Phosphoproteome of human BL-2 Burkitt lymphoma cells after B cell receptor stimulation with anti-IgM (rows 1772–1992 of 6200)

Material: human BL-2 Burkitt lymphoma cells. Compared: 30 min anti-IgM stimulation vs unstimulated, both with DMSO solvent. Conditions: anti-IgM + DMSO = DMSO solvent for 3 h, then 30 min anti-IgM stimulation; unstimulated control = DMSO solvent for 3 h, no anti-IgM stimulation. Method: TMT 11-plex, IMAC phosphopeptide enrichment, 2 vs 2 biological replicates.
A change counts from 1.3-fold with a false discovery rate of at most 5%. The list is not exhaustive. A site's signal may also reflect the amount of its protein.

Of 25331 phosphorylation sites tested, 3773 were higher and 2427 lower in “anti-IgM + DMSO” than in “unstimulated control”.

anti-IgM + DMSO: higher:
GPRIN1 S237 (G protein-regulated inducer of neurite outgrowth 1) [Q7Z2K8]: 2.3x, 2/2 agree; MAP4K4 S550 (Mitogen-activated protein kinase kinase kinase kinase 4) [O95819]: 2.3x, 2/2 agree; ATXN2L S684 (Ataxin-2-like protein) [Q8WWM7]: 2.3x, 2/2 agree; NCBP3 S10 (Nuclear cap-binding protein subunit 3) [Q53F19]: 2.3x, 2/2 agree; AASDHPPT S140 (L-aminoadipate-semialdehyde dehydrogenase-phosphopantetheinyl transferase) [Q9NRN7]: 2.3x, 2/2 agree; TERF2IP Y238 (Telomeric repeat-binding factor 2-interacting protein 1) [Q9NYB0]: 2.3x, 2/2 agree; IRF5 S446 (Interferon regulatory factor 5) [Q13568]: 2.3x, 2/2 agree; PDE3B S280 (cGMP-inhibited 3',5'-cyclic phosphodiesterase 3B) [Q13370]: 2.3x, 2/2 agree; TMEM131 S1669 (Transmembrane protein 131) [Q92545]: 2.3x, 2/2 agree; EPS15L1 S593 (Epidermal growth factor receptor substrate 15-like 1) [Q9UBC2]: 2.3x, 2/2 agree; GSK3A S21 (Glycogen synthase kinase-3 alpha) [P49840]: 2.3x, 2/2 agree; TASOR S673 (Protein TASOR) [Q9UK61]: 2.3x, 2/2 agree; ZNF532 S1297 (Zinc finger protein 532) [Q9HCE3]: 2.3x, 2/2 agree; PSMD1 S834 (26S proteasome non-ATPase regulatory subunit 1) [Q99460]: 2.3x, 2/2 agree; PPP1R18 S468 (Phostensin) [Q6NYC8]: 2.3x, 2/2 agree; WDCP S468 (WD repeat and coiled-coil-containing protein) [Q9H6R7]: 2.3x, 2/2 agree; ATG2B S495 (Autophagy-related protein 2 homolog B) [Q96BY7]: 2.3x, 2/2 agree; AMFR S542 (E3 ubiquitin-protein ligase AMFR) [Q9UKV5]: 2.3x, 2/2 agree; STK3 S15 (Serine/threonine-protein kinase 3) [Q13188]: 2.3x, 2/2 agree; YTHDC2 S1208 (3'-5' RNA helicase YTHDC2) [Q9H6S0]: 2.3x, 2/2 agree.
ALS2 S353 (Alsin) [Q96Q42]: 2.3x, 2/2 agree; REPS1 S143 (RalBP1-associated Eps domain-containing protein 1) [Q96D71]: 2.3x, 2/2 agree; SERBP1 S392 (SERPINE1 mRNA-binding protein 1) [Q8NC51]: 2.3x, 2/2 agree; ACIN1 S710 (Apoptotic chromatin condensation inducer in the nucleus) [Q9UKV3]: 2.3x, 2/2 agree; PRKAA1 S496 and/or Y500 (5'-AMP-activated protein kinase catalytic subunit alpha-1) [Q13131]: 2.2x, 2/2 agree; MPRIP S269 (Myosin phosphatase Rho-interacting protein) [Q6WCQ1]: 2.2x, 2/2 agree; PARG S302 (Poly(ADP-ribose) glycohydrolase) [Q86W56]: 2.2x, 2/2 agree; RAB8A T72 (Ras-related protein Rab-8A) [P61006]: 2.2x, 2/2 agree; SLAIN2 S87 (SLAIN motif-containing protein 2) [Q9P270]: 2.2x, 2/2 agree; HACD3 S135 (Very-long-chain (3R)-3-hydroxyacyl-CoA dehydratase 3) [Q9P035]: 2.2x, 2/2 agree; TJP2 Y249 (Tight junction protein 2) [Q9UDY2]: 2.2x, 2/2 agree; DENND1A S986 (DENN domain-containing protein 1A) [Q8TEH3]: 2.2x, 2/2 agree; PRRC2B Y1100 (Protein PRRC2B) [Q5JSZ5]: 2.2x, 2/2 agree; KCNQ5 S441 (Potassium voltage-gated channel subfamily KQT member 5) [Q9NR82]: 2.2x, 2/2 agree; FRG1 Y4 (Protein FRG1) [Q14331]: 2.2x, 2/2 agree; SENP7 S24 (Sentrin-specific protease 7) [Q9BQF6]: 2.2x, 2/2 agree; PDLIM1 Y321 (PDZ and LIM domain protein 1) [O00151]: 2.2x, 2/2 agree; MACC1 S94 (Metastasis-associated in colon cancer protein 1) [Q6ZN28]: 2.2x, 2/2 agree; SERF1A S34 (Small EDRK-rich factor 1) [O75920]: 2.2x, 2/2 agree; PRKCD Y313 (Protein kinase C delta type) [Q05655]: 2.2x, 2/2 agree.
BAHD1 S121 (Bromo adjacent homology domain-containing 1 protein) [Q8TBE0]: 2.2x, 2/2 agree; F11R S287 (Junctional adhesion molecule A) [Q9Y624]: 2.2x, 2/2 agree; LMO7 T990 (LIM domain only protein 7) [Q8WWI1]: 2.2x, 2/2 agree; TNKS1BP1 S920 (182 kDa tankyrase-1-binding protein) [Q9C0C2]: 2.2x, 2/2 agree; PHAX T168 (Phosphorylated adapter RNA export protein) [Q9H814]: 2.2x, 2/2 agree; RPL13 S139 (Large ribosomal subunit protein eL13) [P26373]: 2.2x, 2/2 agree; RABL6 Y726 (Rab-like protein 6) [Q3YEC7]: 2.2x, 2/2 agree; JMJD1C S320 (Probable JmjC domain-containing histone demethylation protein 2C) [Q15652]: 2.2x, 2/2 agree; MAPRE1 S155 (Microtubule-associated protein RP/EB family member 1) [Q15691]: 2.2x, 2/2 agree; CEP135 S356 (Centrosomal protein of 135 kDa) [Q66GS9]: 2.2x, 2/2 agree; TTC14 S629 (Tetratricopeptide repeat protein 14) [Q96N46]: 2.2x, 2/2 agree; WEE1 Y272 (Wee1-like protein kinase) [P30291]: 2.2x, 2/2 agree; PDLIM2 S178 (PDZ and LIM domain protein 2) [Q96JY6]: 2.2x, 2/2 agree; PRKAB1 T19 (5'-AMP-activated protein kinase subunit beta-1) [Q9Y478]: 2.2x, 2/2 agree; SEMA4D S788 (Semaphorin-4D) [Q92854]: 2.2x, 2/2 agree; DKC1 Y419 (H/ACA ribonucleoprotein complex subunit DKC1) [O60832]: 2.2x, 2/2 agree; IQGAP2 S16 (Ras GTPase-activating-like protein IQGAP2) [Q13576]: 2.2x, 2/2 agree; SLC20A2 S268 (Sodium-dependent phosphate transporter 2) [Q08357]: 2.2x, 2/2 agree; HECTD1 S1544 (E3 ubiquitin-protein ligase HECTD1) [Q9ULT8]: 2.2x, 2/2 agree; AKAP11 S20 (A-kinase anchor protein 11) [Q9UKA4]: 2.2x, 2/2 agree.
ANKS1A Y455 (Ankyrin repeat and SAM domain-containing protein 1A) [Q92625]: 2.2x, 2/2 agree; LAS2 S161 (Lung adenoma susceptibility protein 2) [Q8IYD9]: 2.2x, 2/2 agree; CDK5RAP2 S1074 (CDK5 regulatory subunit-associated protein 2) [Q96SN8]: 2.2x, 2/2 agree; OPTN Y356 (Optineurin) [Q96CV9]: 2.2x, 2/2 agree; FCHO1 S570 (F-BAR domain only protein 1) [O14526]: 2.2x, 2/2 agree; TUBA1A Y103 (Tubulin alpha-1A chain) [Q71U36]: 2.2x, 2/2 agree; LSP1 T202 (Lymphocyte-specific protein 1) [P33241]: 2.2x, 2/2 agree; MTFR2 S291 (Mitochondrial fission regulator 2) [Q6P444]: 2.2x, 2/2 agree; PBRM1 S948 (Protein polybromo-1) [Q86U86]: 2.2x, 2/2 agree; WIPF1 S276 (WAS/WASL-interacting protein family member 1) [O43516]: 2.2x, 2/2 agree; GGA2 S182 (ADP-ribosylation factor-binding protein GGA2) [Q9UJY4]: 2.2x, 2/2 agree; UBE2O S320 ((E3-independent) E2 ubiquitin-conjugating enzyme) [Q9C0C9]: 2.2x, 2/2 agree; SLC12A4 S51 (Solute carrier family 12 member 4) [Q9UP95]: 2.2x, 2/2 agree; SON S94 (Protein SON) [P18583]: 2.2x, 2/2 agree; LRCH4 S380 (Leucine-rich repeat and calponin homology domain-containing protein 4) [O75427]: 2.2x, 2/2 agree; CEP152 S558 (Centrosomal protein of 152 kDa) [O94986]: 2.2x, 2/2 agree; MICAL1 S818 ([F-actin]-monooxygenase MICAL1) [Q8TDZ2]: 2.2x, 2/2 agree; RBMX2 S121 (RNA-binding motif protein, X-linked 2) [Q9Y388]: 2.2x, 2/2 agree; RASGRP1 S732 (RAS guanyl-releasing protein 1) [O95267]: 2.2x, 2/2 agree; FUNDC2 S151 (FUN14 domain-containing protein 2) [Q9BWH2]: 2.2x, 2/2 agree.
CRTC2 T458 (CREB-regulated transcription coactivator 2) [Q53ET0]: 2.2x, 2/2 agree; CASP2 S157 (Caspase-2) [P42575]: 2.2x, 2/2 agree; ADAM22 S898 (Disintegrin and metalloproteinase domain-containing protein 22) [Q9P0K1]: 2.2x, 2/2 agree; TNRC6A S943 (Trinucleotide repeat-containing gene 6A protein) [Q8NDV7]: 2.2x, 2/2 agree; CD72 S73 (B-cell differentiation antigen CD72) [P21854]: 2.2x, 2/2 agree; PPM1G S517 (Protein phosphatase 1G) [O15355]: 2.2x, 2/2 agree; RAPGEF1 S223 (Rap guanine nucleotide exchange factor 1) [Q13905]: 2.2x, 2/2 agree; DDX46 S199 (Probable ATP-dependent RNA helicase DDX46) [Q7L014]: 2.2x, 2/2 agree; MPZL1 S260 (Myelin protein zero-like protein 1) [O95297]: 2.2x, 2/2 agree; EIF4G1 S1231 (Eukaryotic translation initiation factor 4 gamma 1) [Q04637]: 2.2x, 2/2 agree; PANK2 S203 (Pantothenate kinase 2, mitochondrial) [Q9BZ23]: 2.2x, 2/2 agree; MAP1S S481 (Microtubule-associated protein 1S) [Q66K74]: 2.2x, 2/2 agree; WASL Y256 (Actin nucleation-promoting factor WASL) [O00401]: 2.2x, 2/2 agree; CABLES1 S346 (CDK5 and ABL1 enzyme substrate 1) [Q8TDN4]: 2.2x, 2/2 agree; DOT1L S1246 (Histone-lysine N-methyltransferase, H3 lysine-79 specific) [Q8TEK3]: 2.2x, 2/2 agree; PPP2R5A S38 (Serine/threonine-protein phosphatase 2A 56 kDa regulatory subunit alpha isoform) [Q15172]: 2.2x, 2/2 agree; TC2N S83 (Tandem C2 domains nuclear protein) [Q8N9U0]: 2.2x, 2/2 agree; MRTFA S511 (Myocardin-related transcription factor A) [Q969V6]: 2.2x, 2/2 agree; NFKB2 S812 (Nuclear factor NF-kappa-B p100 subunit) [Q00653]: 2.2x, 2/2 agree; CEP41 S333 (Centrosomal protein of 41 kDa) [Q9BYV8]: 2.2x, 2/2 agree.
MAP4K5 Y180 (Mitogen-activated protein kinase kinase kinase kinase 5) [Q9Y4K4]: 2.2x, 2/2 agree; RPTOR S721 (Regulatory-associated protein of mTOR) [Q8N122]: 2.2x, 2/2 agree; BLNK S125 (B-cell linker protein) [Q8WV28]: 2.2x, 2/2 agree; KRCC1 S183 (Lysine-rich coiled-coil protein 1) [Q9NPI7]: 2.2x, 2/2 agree; MYCBP2 S2319 (E3 ubiquitin-protein ligase MYCBP2) [O75592]: 2.2x, 2/2 agree; GCN1 S349 (Stalled ribosome sensor GCN1) [Q92616]: 2.2x, 2/2 agree; TIMELESS S329 (Protein timeless homolog) [Q9UNS1]: 2.2x, 2/2 agree; GPATCH11 Y234 (G patch domain-containing protein 11) [Q8N954]: 2.2x, 2/2 agree; RAF1 S642 (RAF proto-oncogene serine/threonine-protein kinase) [P04049]: 2.2x, 2/2 agree; LCP1 S7 (Plastin-2) [P13796]: 2.2x, 2/2 agree.

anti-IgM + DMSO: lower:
TACC3 T59 (Transforming acidic coiled-coil-containing protein 3) [Q9Y6A5]: 1.9x, 2/2 agree; MBD3 S56 (Methyl-CpG-binding domain protein 3) [O95983]: 1.9x, 2/2 agree; KHDRBS1 T317 (KH domain-containing, RNA-binding, signal transduction-associated protein 1) [Q07666]: 1.9x, 2/2 agree; AFDN S1275 (Afadin) [P55196]: 1.8x, 2/2 agree; ANKLE2 S259 (Ankyrin repeat and LEM domain-containing protein 2) [Q86XL3]: 1.8x, 2/2 agree; SMARCAD1 Y217 (SWI/SNF-related matrix-associated actin-dependent regulator of chromatin subfamily A containing DEAD/H box 1) [Q9H4L7]: 1.8x, 2/2 agree; CDC25B S321 (M-phase inducer phosphatase 2) [P30305]: 1.8x, 2/2 agree; IGF2BP1 S73 (Insulin-like growth factor 2 mRNA-binding protein 1) [Q9NZI8]: 1.8x, 2/2 agree; ARFGAP1 S144 (ADP-ribosylation factor GTPase-activating protein 1) [Q8N6T3]: 1.8x, 2/2 agree; HAUS6 S742 (HAUS augmin-like complex subunit 6) [Q7Z4H7]: 1.8x, 2/2 agree; PDE4B S133 (3',5'-cyclic-AMP phosphodiesterase 4B) [Q07343]: 1.8x, 2/2 agree; TPX2 S125 (Targeting protein for Xklp2) [Q9ULW0]: 1.8x, 2/2 agree; PI4KB S266 (Phosphatidylinositol 4-kinase beta) [Q9UBF8]: 1.8x, 2/2 agree; DIDO1 S1019 (Death-inducer obliterator 1) [Q9BTC0]: 1.8x, 2/2 agree; DNTTIP2 S245 (Deoxynucleotidyltransferase terminal-interacting protein 2) [Q5QJE6]: 1.8x, 2/2 agree; NVL T138 (Nuclear valosin-containing protein-like) [O15381]: 1.8x, 2/2 agree; KANSL3 S511 (KAT8 regulatory NSL complex subunit 3) [Q9P2N6]: 1.8x, 2/2 agree; PKN1 S549 (Serine/threonine-protein kinase N1) [Q16512]: 1.8x, 2/2 agree; MSL3 S367 (MSL complex subunit 3) [Q8N5Y2]: 1.8x, 2/2 agree; MGA S607 (MAX gene-associated protein) [Q8IWI9]: 1.8x, 2/2 agree; ORC2 T116 (Origin recognition complex subunit 2) [Q13416]: 1.8x, 2/2 agree; MED26 S289 (Mediator of RNA polymerase II transcription subunit 26) [O95402]: 1.8x, 2/2 agree; RREB1 S1167 (Ras-responsive element-binding protein 1) [Q92766]: 1.8x, 2/2 agree.
SAMD1 S261 (Sterile alpha motif domain-containing protein 1) [Q6SPF0]: 1.8x, 2/2 agree; BAZ1B S304 (Tyrosine-protein kinase BAZ1B) [Q9UIG0]: 1.8x, 2/2 agree; SMG6 S438 (Telomerase-binding protein EST1A) [Q86US8]: 1.8x, 2/2 agree; TMPO S159 (Lamina-associated polypeptide 2, isoform alpha) [P42166]: 1.8x, 2/2 agree; ARHGAP11A S675 (Rho GTPase-activating protein 11A) [Q6P4F7]: 1.8x, 2/2 agree; KAT6A T1144 (Histone acetyltransferase KAT6A) [Q92794]: 1.8x, 2/2 agree; WDR43 S431 (WD repeat-containing protein 43) [Q15061]: 1.8x, 2/2 agree; PRR14 S242 (Proline-rich protein 14) [Q9BWN1]: 1.8x, 2/2 agree; NCOA3 S694 (Nuclear receptor coactivator 3) [Q9Y6Q9]: 1.8x, 2/2 agree; ANKRD17 S1940 (Ankyrin repeat domain-containing protein 17) [O75179]: 1.8x, 2/2 agree; TBC1D1 S243 (TBC1 domain family member 1) [Q86TI0]: 1.8x, 2/2 agree; EPB41 T565 (Protein 4.1) [P11171]: 1.8x, 2/2 agree; DOCK2 T1733 (Dedicator of cytokinesis protein 2) [Q92608]: 1.8x, 2/2 agree; RANBP2 T19 (E3 SUMO-protein ligase RanBP2) [P49792]: 1.8x, 2/2 agree; EDC3 T173 (Enhancer of mRNA-decapping protein 3) [Q96F86]: 1.8x, 2/2 agree; RABEP1 T413 (Rab GTPase-binding effector protein 1) [Q15276]: 1.8x, 2/2 agree; PHAX S39 (Phosphorylated adapter RNA export protein) [Q9H814]: 1.8x, 2/2 agree; PI4KA S265 (Phosphatidylinositol 4-kinase alpha) [P42356]: 1.8x, 2/2 agree; BAZ1B S705 and/or S708 (Tyrosine-protein kinase BAZ1B) [Q9UIG0]: 1.8x, 2/2 agree; AMPD2 S46 (AMP deaminase 2) [Q01433]: 1.8x, 2/2 agree; PATZ1 S282 (POZ-, AT hook-, and zinc finger-containing protein 1) [Q9HBE1]: 1.8x, 2/2 agree; PRPF38B S529 (Pre-mRNA-splicing factor 38B) [Q5VTL8]: 1.8x, 2/2 agree; PRRC2C S2143 (Protein PRRC2C) [Q9Y520]: 1.8x, 2/2 agree.
CEP170 S971 (Centrosomal protein of 170 kDa) [Q5SW79]: 1.8x, 2/2 agree; LIMA1 S371 (LIM domain and actin-binding protein 1) [Q9UHB6]: 1.8x, 2/2 agree; ATXN7L3 S302 (Ataxin-7-like protein 3) [Q14CW9]: 1.8x, 2/2 agree; EIF4ENIF1 S115 (Eukaryotic translation initiation factor 4E transporter) [Q9NRA8]: 1.8x, 2/2 agree; NCOR2 S1341 (Nuclear receptor corepressor 2) [Q9Y618]: 1.8x, 2/2 agree; BCLAF1 S564 (Bcl-2-associated transcription factor 1) [Q9NYF8]: 1.8x, 2/2 agree; ZNF687 S266 and/or S271 (Zinc finger protein 687) [Q8N1G0]: 1.8x, 2/2 agree; MFAP1 S432 (Microfibrillar-associated protein 1) [P55081]: 1.8x, 2/2 agree; MEF2D S242 (Myocyte-specific enhancer factor 2D) [Q14814]: 1.8x, 2/2 agree; SRRM2 T2599 (Serine/arginine repetitive matrix protein 2) [Q9UQ35]: 1.8x, 2/2 agree; BORA S137 (Protein aurora borealis) [Q6PGQ7]: 1.8x, 2/2 agree; BAZ1B S1468 (Tyrosine-protein kinase BAZ1B) [Q9UIG0]: 1.8x, 2/2 agree; KAT6A S1001 (Histone acetyltransferase KAT6A) [Q92794]: 1.8x, 2/2 agree; NR3C1 S45 (Glucocorticoid receptor) [P04150]: 1.8x, 2/2 agree; SCAPER S899 (S phase cyclin A-associated protein in the endoplasmic reticulum) [Q9BY12]: 1.8x, 2/2 agree; ATXN2 S624 (Ataxin-2) [Q99700]: 1.8x, 2/2 agree; SAP130 T355 (Histone deacetylase complex subunit SAP130) [Q9H0E3]: 1.8x, 2/2 agree; BCL2L11 S94 (Bcl-2-like protein 11) [O43521]: 1.8x, 2/2 agree; POLR3D T36 (DNA-directed RNA polymerase III subunit RPC4) [P05423]: 1.8x, 2/2 agree; CHAF1A T865 (Chromatin assembly factor 1 subunit A) [Q13111]: 1.8x, 2/2 agree; MAST4 S1523 (Microtubule-associated serine/threonine-protein kinase 4) [O15021]: 1.8x, 2/2 agree; DBNL S232 (Drebrin-like protein) [Q9UJU6]: 1.8x, 2/2 agree; KIF22 T463 (Kinesin-like protein KIF22) [Q14807]: 1.8x, 2/2 agree.
CDK12 S236 (Cyclin-dependent kinase 12) [Q9NYV4]: 1.8x, 2/2 agree; CDKAL1 T499 (Threonylcarbamoyladenosine tRNA methylthiotransferase) [Q5VV42]: 1.8x, 2/2 agree; H1-2 T146 (Histone H1.2) [P16403]: 1.8x, 2/2 agree; CEP170 S667 (Centrosomal protein of 170 kDa) [Q5SW79]: 1.8x, 2/2 agree; STAU2 T408 (Double-stranded RNA-binding protein Staufen homolog 2) [Q9NUL3]: 1.8x, 2/2 agree; EDC4 S887 (Enhancer of mRNA-decapping protein 4) [Q6P2E9]: 1.8x, 2/2 agree; SRRM1 T846 (Serine/arginine repetitive matrix protein 1) [Q8IYB3]: 1.8x, 2/2 agree; PDLIM1 S130 (PDZ and LIM domain protein 1) [O00151]: 1.8x, 2/2 agree; USP37 S301 (Ubiquitin carboxyl-terminal hydrolase 37) [Q86T82]: 1.8x, 2/2 agree; RSL1D1 T423 (Ribosomal L1 domain-containing protein 1) [O76021]: 1.8x, 2/2 agree; NCBP2 S130 (Nuclear cap-binding protein subunit 2) [P52298]: 1.8x, 2/2 agree; RSL1D1 S427 (Ribosomal L1 domain-containing protein 1) [O76021]: 1.8x, 2/2 agree; TNN S727 (Tenascin-N) [Q9UQP3]: 1.8x, 2/2 agree; TOP1 S97 (DNA topoisomerase 1) [P11387]: 1.8x, 2/2 agree; GEMIN5 T751 (Gem-associated protein 5) [Q8TEQ6]: 1.8x, 2/2 agree; TCOF1 T1358 (Treacle protein) [Q13428]: 1.8x, 2/2 agree; TAF9 S196 (Transcription initiation factor TFIID subunit 9) [Q16594]: 1.8x, 2/2 agree; NIPBL S912 (Nipped-B-like protein) [Q6KC79]: 1.8x, 2/2 agree; EIF4G2 T508 (Eukaryotic translation initiation factor 4 gamma 2) [P78344]: 1.8x, 2/2 agree; UBE2O S836 ((E3-independent) E2 ubiquitin-conjugating enzyme) [Q9C0C9]: 1.8x, 2/2 agree; BRWD3 S693 (Bromodomain and WD repeat-containing protein 3) [Q6RI45]: 1.8x, 2/2 agree; JPT2 S144 (Jupiter microtubule associated homolog 2) [Q9H910]: 1.8x, 2/2 agree; SLBP T62 (Histone RNA hairpin-binding protein) [Q14493]: 1.8x, 2/2 agree.
SLC12A6 T1048 (Solute carrier family 12 member 6) [Q9UHW9]: 1.8x, 2/2 agree; MICAL3 S984 ([F-actin]-monooxygenase MICAL3) [Q7RTP6]: 1.8x, 2/2 agree; SLC39A10 T540 (Zinc transporter ZIP10) [Q9ULF5]: 1.8x, 2/2 agree; ATXN7 S783 (Ataxin-7) [O15265]: 1.8x, 2/2 agree; JPT1 T54 (Jupiter microtubule associated homolog 1) [Q9UK76]: 1.8x, 2/2 agree; STX6 S2 (Syntaxin-6) [O43752]: 1.8x, 2/2 agree; NSD3 S587 (Histone-lysine N-methyltransferase NSD3) [Q9BZ95]: 1.8x, 2/2 agree; ATP5IF1 S63 (ATPase inhibitor, mitochondrial) [Q9UII2]: 1.8x, 2/2 agree; TOP2B S1212 (DNA topoisomerase 2-beta) [Q02880]: 1.8x, 2/2 agree; TMPO S378 (Lamina-associated polypeptide 2, isoforms beta/gamma) [P42167]: 1.8x, 2/2 agree; CHAF1A S873 (Chromatin assembly factor 1 subunit A) [Q13111]: 1.8x, 2/2 agree; GATAD2A S598 (Transcriptional repressor p66-alpha) [Q86YP4]: 1.8x, 2/2 agree; APBB1IP T534 (Amyloid beta A4 precursor protein-binding family B member 1-interacting protein) [Q7Z5R6]: 1.8x, 2/2 agree; MYBBP1A S1159 (Myb-binding protein 1A) [Q9BQG0]: 1.8x, 2/2 agree; MAP4 S1073 (Microtubule-associated protein 4) [P27816]: 1.8x, 2/2 agree; U2SURP T5 (U2 snRNP-associated SURP motif-containing protein) [O15042]: 1.8x, 2/2 agree; ERCC6L S774 (DNA excision repair protein ERCC-6-like) [Q2NKX8]: 1.8x, 2/2 agree; MAST3 S47 (Microtubule-associated serine/threonine-protein kinase 3) [O60307]: 1.8x, 2/2 agree; BLTP3A S1114 (Bridge-like lipid transfer protein family member 3A) [Q6BDS2]: 1.8x, 2/2 agree.